**A0A3B6LY08 – Water stress and hypersensitive response domain-containing protein, Triticum aestivum**

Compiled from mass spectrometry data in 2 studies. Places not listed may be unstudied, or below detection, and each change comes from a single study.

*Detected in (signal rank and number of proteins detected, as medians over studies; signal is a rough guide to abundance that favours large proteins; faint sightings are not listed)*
• root — rank 230 of 6100 (1 study)
• wheat flour — rank 300 of 1900 (1 study)
• sourdough (microbial community with Triticum aestivum) — rank 430 of 2500 (1 study)
• sourdough bread (microbial community with Triticum aestivum) — rank 420 of 1800 (1 study)
• yeast bread (Triticum aestivum with Saccharomyces cerevisiae) — rank 520 of 1400 (1 study)